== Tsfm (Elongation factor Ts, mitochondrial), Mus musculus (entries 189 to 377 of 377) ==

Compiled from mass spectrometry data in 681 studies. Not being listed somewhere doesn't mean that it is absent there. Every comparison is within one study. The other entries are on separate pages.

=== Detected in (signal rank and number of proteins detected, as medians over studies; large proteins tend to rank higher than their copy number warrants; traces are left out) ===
  cultured microglia; no. 2500 of 7000 (1 study)
  embryo; no. 2200 of 5400 (2 studies)
  dorsal root ganglion; no. 2600 of 7900 (3 studies, 2600 to 3600)
  thoracic aorta; no. 2600 of 7900 (1 study)
  testis; no. 2400 of 6600 (6 studies, 1800 to 3400)
  colon; no. 1700 of 3400 (9 studies, middle half 1500 to 1900)
  MII oocytes; no. 2200 of 5200 (3 studies, 1300 to 2800)
  spermatogonia; no. 2300 of 5900 (2 studies, 2000 to 2700)
  cortical neurons (Mus musculus with West Nile virus); no. 2100 of 4800 (1 study)
  late 2-cell embryo; no. 2200 of 5200 (2 studies, 1700 to 2700)
  blastocyst; no. 2200 of 5100 (2 studies, 1100 to 3300)
  gastrocnemius muscle; no. 1800 of 3400 (5 studies, 1100 to 2300)
  calvarial osteoblasts; no. 2100 of 4800 (1 study)
  back skin; no. 1800 of 3600 (1 study)
  TtT/GF cells; no. 1400 of 2000 (1 study)
  Th17 cells; no. 2100 of 4600 (2 studies, 1100 to 3000)
  granulosa cells; no. 1800 of 3200 (1 study)
  subcutaneous adipose tissue; no. 2400 of 6200 (2 studies, 2400 to 2500)
  AML cells; no. 2300 of 5600 (1 study)
  kidney (Mus musculus with Mouse kidney parvovirus); no. 1400 of 2100 (1 study)
  Th2 cells; no. 2600 of 7200 (2 studies, 1800 to 3500)
  cortical thymic epithelial cells; no. 1700 of 2900 (1 study)
  8-cell embryo; no. 2000 of 3900 (2 studies, 1300 to 2600)
  B16 cells; no. 2300 of 5600 (1 study)
  morula; no. 2100 of 4300 (2 studies, 1000 to 3100)
  mixed forebrain culture; no. 1800 of 3300 (1 study)
  muscle satellite cells; no. 1600 of 2700 (1 study)
  alveolar macrophages; no. 2000 of 4000 (1 study)
  pancreatic epithelial cells; no. 2300 of 5400 (1 study)
  late 1-cell embryo; no. 2300 of 5200 (2 studies, 2000 to 2700)
  corpus callosum; no. 2300 of 5100 (2 studies, 2000 to 2600)
  activated splenocytes; no. 2300 of 5000 (1 study)
  lens; no. 1800 of 3200 (1 study)
  4-cell embryo; no. 2000 of 3600 (2 studies, 1100 to 2900)
  cortical neurons; no. 2500 of 5800 (6 studies, 1500 to 3100)
  pancreatic islets; no. 2800 of 7200 (4 studies, 2400 to 3000)
  preMegE bone marrow progenitors; no. 2200 of 4200 (1 study)
  bone marrow-derived dendritic cells; no. 1900 of 3200 (1 study)
  lung tumor; no. 2400 of 5000 (2 studies, 1700 to 3100)
  immortalized bone marrow-derived macrophages; no. 2300 of 4400 (5 studies, 1300 to 2400)
  naive CD8+ T cells; no. 2300 of 4700 (2 studies, 1400 to 3300)
  submandibular gland; no. 2100 of 3900 (1 study)
  reticulocytes; no. 1700 of 2500 (1 study)
  mast cells; no. 2800 of 6600 (1 study)
  alveolar type 2 cells; no. 2100 of 3700 (1 study)
  naive CD4+ T cells; no. 1900 of 3100 (1 study)
  forebrain; no. 2400 of 4700 (2 studies, 1200 to 3600)
  cortical GFP-negative cells; no. 2400 of 4700 (1 study)
  bone marrow monocytes; no. 2300 of 4100 (1 study)
  neocortex; no. 2500 of 5100 (1 study)
  activated CD4+ T cells; no. 2400 of 4600 (2 studies, 2300 to 2500)
  MEF cells; no. 2600 of 5100 (1 study)
  forebrain excitatory neurons; no. 2500 of 4700 (1 study)
  round spermatids; no. 2800 of 6100 (2 studies, 2600 to 3100)
  J774A.1 cells; no. 2800 of 5900 (1 study)
  peritoneal mast cells; no. 2600 of 4700 (1 study)
  hippocampal CA pyramidal cell layer; no. 2300 of 3800 (1 study)
  microglia; no. 2900 of 6000 (7 studies, 1500 to 4300)
  3T3-L1 adipocytes; no. 2100 of 3000 (1 study)
  spinal cord macrophages; no. 3500 of 8400 (1 study)
  muscle stem cells; no. 2900 of 5900 (2 studies, 2700 to 3100)
  Hoxb8-derived neutrophils; no. 2400 of 3900 (1 study)
  primary neurons; no. 3700 of 9200 (1 study)
  sciatic nerve; no. 3200 of 6700 (2 studies, 3100 to 3200)
  spinal cord stem cell cultures; no. 2700 of 4900 (1 study)
  bone marrow neutrophils; no. 2500 of 4200 (1 study)
  pelvis; no. 3100 of 6100 (1 study)
  aorta; no. 2800 of 4800 (1 study)
  intestinal crypts; no. 2600 of 4100 (1 study)
  liver endothelial cells; no. 2600 of 4100 (1 study)
  blood basophils; no. 2500 of 3700 (1 study)
  paw skin; no. 3500 of 6900 (2 studies, 2600 to 4300)
  femur; no. 3300 of 6200 (1 study)
  forearm bone; no. 3400 of 6400 (1 study)
  glomerular endothelial cells; no. 2700 of 4000 (1 study)
  sublingual gland; no. 2700 of 3900 (1 study)
  embryo head; no. 3800 of 7400 (1 study)
  MH22a cells; no. 3600 of 6300 (1 study)
  calvaria; no. 3200 of 4600 (1 study)
  liver sinusoidal endothelial cells; no. 3900 of 6500 (1 study)
  pancreas; no. 4400 of 7400 (2 studies, 4100 to 4600)
  mammary xenograft tumor (Homo sapiens with Mus musculus); no. 5000 of 8300 (1 study)
  podocytes; no. 4800 of 7400 (1 study)
  MIN6 cells; no. 5300 of 8300 (1 study)
  glomeruli; no. 6400 of 9700 (1 study)

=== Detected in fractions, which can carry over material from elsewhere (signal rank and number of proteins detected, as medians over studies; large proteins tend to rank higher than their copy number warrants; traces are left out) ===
  hepatic stellate cells, membranes; no. 510 of 3900 (1 study)
  kidney, mitochondria; no. 360 of 1600 (1 study)
  mesothelial cells, membranes; no. 710 of 6000 (1 study)
  brown adipose tissue, mitochondria; no. 360 of 1300 (4 studies, 250 to 1000)
  kidney tubular epithelial cells, mitochondria; no. 370 of 1400 (1 study)
  heart, mitochondria; no. 380 of 1400 (7 studies, 180 to 660)
  heart left ventricle, soluble fraction; no. 770 of 5500 (1 study)
  brain, mitochondria; no. 520 of 2400 (3 studies, 450 to 740)
  bone marrow, membranes; no. 1000 of 8500 (1 study)
  small intestinal epithelial cells, membranes; no. 880 of 6400 (1 study)
  brown adipocytes, mitochondria; no. 640 of 3200 (1 study)
  heart, membranes; no. 900 of 4900 (1 study)
  kidney, nuclear extract; no. 1100 of 7200 (1 study)
  heart, decellularized extracellular matrix; no. 700 of 2600 (1 study)
  GT1-7 cells, mitochondria; no. 800 of 3400 (1 study)
  gastrocnemius muscle, soluble fraction; no. 930 of 4300 (1 study)
  embryonic stem cells, nucleus; no. 1000 of 4200 (1 study)
  inferior colliculus, synaptosome-enriched P2 fraction; no. 1100 of 4700 (1 study)
  frontal cortex, synaptosomes; no. 870 of 3000 (1 study)
  primary myoblasts, cytoplasm; no. 1100 of 3800 (1 study)
  brain microvessels, microvascular fragments; no. 1700 of 9100 (1 study)
  liver, nuclear extract; no. 1600 of 6500 (1 study)
  hippocampus, synaptosomes; no. 2000 of 8100 (1 study)
  striatum, synaptosomes; no. 2000 of 7800 (1 study)
  cerebral cortex, synaptosomes; no. 2000 of 8100 (1 study)
  cerebral cortex, synaptoneurosomes; no. 2300 of 8600 (1 study)

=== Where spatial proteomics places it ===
  mitochondrion; cortical neurons, primary neurons, kidney, liver, tibialis anterior muscle, E14TG2a cells, RAW264.7 cells

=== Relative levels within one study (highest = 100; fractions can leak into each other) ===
  right ventricle 100, left ventricle 98, left atrium 53, right atrium 43
  kidney 100, lung 29, thymus 22, spleen 18
  muscle-tendon junction 100, skeletal muscle 96, tendon 48
  BV-2 cells 100, cultured microglia 31, microglia 13
  dorsal spinal cord 100, dorsal root ganglion 56, paw skin 52, sciatic nerve 39
  fractions of 4T1 cells: motile vesicles 100, blebbisomes 62, 2800 g pellet 8, large extracellular vesicles 6, down to small extracellular vesicles 1

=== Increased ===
  splenic CD23+ B cells from mice, purified and stimulated in vitro | TLR9 ligand added vs none, in wild-type B cells stimulated with anti-IgM and anti-CD40 | 1.3-fold (n=4)
  splenic CD23+ B cells from mice, purified and stimulated in vitro | TLR9 ligand added vs none, in Rock1 knockout B cells stimulated with anti-IgM and anti-CD40 | 1.4-fold (n=4)
  biceps femoris muscle of young mice | voluntary wheel running vs sedentary, male mice at ZT4 | 1.6-fold (n=3)
  brain of C57BL/6J mice | 4 weeks vs 1 week of age | 1.7-fold (n=9)
  brown adipose tissue of mice | 12 weeks high-fat diet vs chow diet, in wild type | 2.1-fold (n=4)
  mouse embryonic fibroblasts and early iPSC colonies during reprogramming with Yamanaka factors | CYLD-deficient vs wild-type, day 3 of reprogramming | 1.5-fold (n=3)
  mouse embryonic fibroblasts and early iPSC colonies during reprogramming with Yamanaka factors | CYLD-deficient vs wild-type, day 4 of reprogramming | 1.8-fold (n=3)
  mouse embryonic fibroblasts and early iPSC colonies during reprogramming with Yamanaka factors | day 3 vs day 0 of reprogramming, wild-type | 2.2-fold (n=3)
  gastrocnemius muscle of adult male mice | COX10 knockout vs wild type | 2.1-fold (n=3)
  ultrapure mitochondria isolated from hearts of 17-week-old mice | Ssbp1 knockout vs control | 1.7-fold (n=5)
  Percoll-purified mitochondria from hearts of mice | Twnk knockout vs control | 1.6-fold (n=3)
  kidney of C57BL/6J mice | 4 weeks vs 1 week of age | 1.7-fold (n=10)
  mitochondria isolated from liver of adult C3H/HeJ mice | DEN-induced tumor vs saline-treated liver | 2.7-fold (n=8)
  liver of adult C57BL/6 mice | NRF1 knockout vs control | 2.2-fold (n=12)
  liver tissue of adult male C57BL/6N mice on a chow diet | IMT vs vehicle, both on a chow diet | 1.9-fold (n=3)
  liver tissue of adult male C57BL/6N mice on a high-fat diet | IMT vs vehicle, both on a high-fat diet | 2.1-fold (n=3)
  ultrapure mitochondria isolated from liver of adult male C57BL/6N mice on a chow diet | IMT vs vehicle, both on a chow diet | 1.7-fold (n=3)
  ultrapure mitochondria isolated from liver of adult male C57BL/6N mice on a high-fat diet | IMT vs vehicle, both on a high-fat diet | 1.8-fold (n=3)
  allograft tumors of mouse melanoma cells grown in C57BL/6 mice | Ndufs4 knockout vs non-targeting control | 1.4-fold (n=4)
  oocyte-like cells (mini-oocytes) induced in culture from mouse embryonic stem cells vs fully grown oocytes collected from ovaries of mice | 4F mini-oocytes (day 21) vs in vivo fully grown oocytes | 1.8-fold (n=3)
  conditioned medium from ex vivo cultured perigonadal adipose tissue of adult male C57BL/6J mice | overfeeding-induced obesity vs ad libitum obesity | 1.9-fold (n=5)
  primary hepatocytes isolated from liver of adult male C57BL/6NTac mice and 2D-cultured vs liver of adult male C57BL/6NTac mice | 24 h 2D culture of primary hepatocytes vs whole liver | 2.1-fold (n=8)
  YFP-high sorted Purkinje neurons of mice | Mfn2 knockout vs control, at 8 weeks | 1.5-fold (n=3)
  subcutaneous white adipose tissue of male C57BL/6J mice | cold (5 °C) vs thermoneutral (30 °C), 3 weeks | 2.5-fold (n=5)
  white adipose tissue of mice | 5% protein vs 20% protein diet, both high-carbohydrate, wild type | 1.8-fold (n=4)

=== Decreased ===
  3T3-L1 adipocytes differentiated in culture | Lactobacillus reuteri lysate vs untreated, day 8 of differentiation | 1.8-fold (n=4)
  primary B cells from mouse lymph nodes | activated vs naive | 1.6-fold (n=3)
  membrane fraction of bone marrow cells from INR leukemic mice co-cultured with bone marrow endothelial cells | Compound 27 Elovl1 inhibitor (7 days) vs vehicle | 1.9-fold (n=3)
  in vitro activated cytotoxic T lymphocytes from mouse, maintained in IL-2 | Usp30 knockout vs wild type, IL-2 maintained | 3.1-fold (n=4)
  in vitro activated cytotoxic T lymphocytes from mouse, maintained in IL-2 | Usp30 knockout vs wild type, both restimulated with anti-CD3 for 4.5 h | 2.5-fold (n=4)
  in vitro activated cytotoxic T lymphocytes from mouse, maintained in IL-2 | Usp30 knockout vs wild type, both restimulated with anti-CD3 for 4.5 h plus cycloheximide | 2.7-fold (n=4)
  mouse embryonic stem cell-derived gastruloids | 72 h vs 0 h | 1.5-fold (n=3)
  mouse embryonic stem cell-derived gastruloids | 120 h vs 0 h | 1.5-fold (n=3)
  hearts of 26-day-old Bud23 fl/fl mice | Bud23 knockout (Mck-Cre) vs Cre-negative littermate control | 1.6-fold (n=3)
  immortalized bone-marrow-derived macrophages from mice | Pam3CSK4 (100 ng/mL, 6 h) vs untreated | 2.7-fold (n=3)
  immortalized bone-marrow-derived macrophages from mice | extracellular Kdo2-lipid A (1 ng/mL, 24 h) vs untreated | 2.9-fold (n=3)
  immortalized bone-marrow-derived macrophages from mice | transfected Kdo2-lipid A (1 ng/mL, 24 h) vs untreated | 1.7-fold (n=3)
  immortalized bone-marrow-derived macrophages from mice | Pam3CSK4 priming then transfected Kdo2-lipid A vs untreated | 5.5-fold (n=3)
  kidney of adult mice | unilateral ureteral obstruction vs sham operation | 6.9-fold (n=5)
  distant normal liver tissue of mice with hepatocellular carcinoma | HCC recurrence vs no recurrence | 2.2-fold (n=7)
  mouse NIH-3T3 fibroblasts | valinomycin vs vehicle | quantified only in DMSO control (n=3)
  oocytes isolated from mouse ovaries | postnatal day 5 vs day 2 | 1.6-fold (n=6)
  phagosomes isolated from RAW264.7 mouse macrophages | IFN-γ activation vs resting | 2.2-fold (n=3)
  right ventricle of mice | Pkp2 conditional knockout vs control | 1.4-fold (n=5)

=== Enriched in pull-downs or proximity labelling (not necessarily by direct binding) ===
  APEX2 proximity-labelling streptavidin pull-downs from mouse C2C12 myoblasts | Twinkle-APEX2 vs empty vector | quantified only in Twinkle-APEX2 (n=3)
  APEX2 proximity-labelling streptavidin pull-downs from mouse C2C12 myoblasts | Twinkle-K320E-APEX2 vs empty vector | quantified only in K320E-APEX2 (n=3)
  antibody-guided proximity-labeling pull-downs from mouse RAW264.7 macrophage cells | SSBP1 antibody vs PABPC1 antibody | 4.2-fold (n=3)
  streptavidin pull-downs of biotinylated proteins from mouse RAW264.7 macrophage cells expressing TurboID | TurboID-TTP pull-down vs TurboID alone, both after epoxomicin for 4 h | quantified only in TurboID-TTP Epox (n=3)

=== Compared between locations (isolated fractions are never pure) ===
  extracellular vesicles from mouse 4T1 breast cancer cells | MoVes vs small EVs | 150-fold higher (n=3)
  extracellular vesicles from mouse 4T1 breast cancer cells | MoVes vs large EVs | 14-fold higher (n=3)
  Mus musculus | dorsal spinal cord vs dorsal root ganglia | 1.8-fold higher (n=6)
  Mus musculus mitochondria | kidney vs liver | 1.6-fold higher (n=5)
  Mus musculus | kidney vs brain | 1.7-fold higher (n=2)
  Mus musculus nuclear extract | kidney vs liver, ZT4 | 1.8-fold higher (n=3)
  Mus musculus nuclear extract | kidney vs liver, ZT7 | 2.9-fold higher (n=3)
  heart tissue of mice | left atrium vs left ventricle | 1.8-fold lower (n=3)
  Mus musculus mitochondria | liver vs heart | 2.2-fold lower (n=5)
  Mus musculus | lung vs kidney | 3.9-fold lower (n=3)
  Mus musculus nuclear extract | lung vs liver, ZT10 | 2.4-fold lower (n=3)
  mouse neural stem cells | nucleus vs cytosol | 1.7-fold higher (n=4)
  Mus musculus | sorted mast cells vs total peritoneal exudate cells | 1.6-fold lower (n=6)
  Mus musculus | preCFU-E vs preMegE, both wild type | 2.1-fold higher (n=3)
  Mus musculus | outer nuclear layer vs photoreceptor segments, in control mice | 1.8-fold lower (n=6)
  heart tissue of mice | right atrium vs right ventricle | 2.1-fold lower (n=3)
  Mus musculus T-cell blasts | TIS vs parental cell lysate | 4.8-fold lower (n=3)
  Mus musculus T-cell blasts | exosomes vs parental cell lysate | quantified only in CD8 T cells (n=3)
  soleus muscle of mice, dissected into parts | tendon vs central muscle | 2.1-fold lower (n=4)
  soleus muscle of mice, dissected into parts | tendon vs muscle-tendon junction | 2.1-fold lower (n=4)

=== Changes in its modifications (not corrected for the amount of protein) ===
  S269 phosphorylation (Q9CZR8): mouse 3T3-L1 adipocytes differentiated in culture | chronic insulin vs untreated, both insulin-stimulated | 2.9-fold higher (n=4)
  S269 phosphorylation (Q9CZR8): mouse 3T3-L1 adipocytes differentiated in culture | dexamethasone vs untreated, both insulin-stimulated | 4.3-fold higher (n=4)
  S269 phosphorylation (Q9CZR8): mouse 3T3-L1 adipocytes differentiated in culture | dexamethasone vs untreated, both unstimulated | 4.6-fold higher (n=4)